F3H – Naringenin,2-oxoglutarate 3-dioxygenase, Arabidopsis thaliana [Q9S818]

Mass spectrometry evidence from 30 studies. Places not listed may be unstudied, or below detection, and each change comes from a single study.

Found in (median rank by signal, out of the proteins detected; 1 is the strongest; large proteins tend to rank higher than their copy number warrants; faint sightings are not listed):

whole plant  rank 1600 of 7700 (2 studies, 820 to 2300)
leaf epidermis  rank 1200 of 3700 (1 study)
seedling  rank 1900 of 4700 (13 studies, middle half 1700 to 2400)
leaf  rank 1600 of 3200 (3 studies, 1600 to 2400)
rosette  rank 1900 of 4000 (2 studies, 1200 to 2600)
seed  rank 2600 of 7800 (1 study)
root  rank 2400 of 6600 (5 studies, 1100 to 4700)
shoot  rank 3000 of 4400 (3 studies, 2400 to 3200)

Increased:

combined high light and chilling stress (72 h) vs control conditions, in Col-0, in rosette leaves of Arabidopsis thaliana Col-0 plants: quantified only in Col-0 stress (n=3)
8 h high light vs normal light, in leaves of 5-week-old Arabidopsis thaliana Col-0 plants: 10× (n=4)
8 h high light vs normal light, in deg1 mutant, in leaves of 5-week-old Arabidopsis thaliana Col-0 plants: 3.7× (n=4)
24 h high light vs control light, wild type, in leaves of five-week-old Arabidopsis thaliana plants: 5.1× (n=3)
24 h high light vs control light, UPP amiRNA knockdown, in leaves of five-week-old Arabidopsis thaliana plants: 6.9× (n=3)
proUBQ10::sfGFP-MfnG (OMY-producing) vs wild type, in roots of 14-day-old Arabidopsis thaliana seedlings grown on MS Gelzan plates: 2.4× (n=3)
imbibed (48 h) vs after-ripened seeds, monosomal fraction, in seeds of Arabidopsis thaliana accession Cvi-0: 2.6× (n=3)
Cvi-0 vs Col-0, imbibed seeds, monosomal fraction, in seeds of Arabidopsis thaliana accession Cvi-0 vs seeds of Arabidopsis thaliana accession Col-0: 6.7× (n=3)
Cvi-0 vs Col-0, imbibed seeds, polysomal fraction, in seeds of Arabidopsis thaliana accession Cvi-0 vs seeds of Arabidopsis thaliana accession Col-0: 3.4× (n=3)
12 h white light vs 0 h (etiolated), in whole seedlings of Arabidopsis thaliana Col-0 grown 3 days in the dark: 6× (n=3)
24 h white light vs 0 h (etiolated), in whole seedlings of Arabidopsis thaliana Col-0 grown 3 days in the dark: 7.5× (n=3)
48 h white light vs 0 h (etiolated), in whole seedlings of Arabidopsis thaliana Col-0 grown 3 days in the dark: 9× (n=3)
72 h white light vs 0 h (etiolated), in whole seedlings of Arabidopsis thaliana Col-0 grown 3 days in the dark: 8.1× (n=3)
96 h white light vs 0 h (etiolated), in whole seedlings of Arabidopsis thaliana Col-0 grown 3 days in the dark: 7.6× (n=3)
bpg2 mutant with heterozygous uS10c deletion vs wild type, in 3-day-old Arabidopsis thaliana seedlings: 2× (n=3)
150 mM NaCl for 2 days vs untreated, in Col-0, in seedlings of Arabidopsis thaliana Col-0: 2.2× (n=3)
lincomycin vs untreated, in Col-0, in 6-day-old Arabidopsis thaliana Col-0 seedlings: 2.3× (n=3)

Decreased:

pNHP1 line vs wild type, in leaves of 28-day-old Arabidopsis thaliana plants: 2.2× (n=3)
pNHP2 line vs wild type, in leaves of 28-day-old Arabidopsis thaliana plants: 3.7× (n=3)
cycloheximide (24 h) vs no cycloheximide (24 h), wild type, in 15-day-old Arabidopsis thaliana Col-0 seedlings grown on MS agar with 1% sucrose: 2.7× (n=5)
var1-1 mutant vs wild type, under cold stress at 12 °C, in whole Arabidopsis thaliana plants: 1.8× (n=3)
48 h phosphate resupply vs continued phosphate starvation, in shoots of Arabidopsis thaliana seedlings: 2.6× (n=4)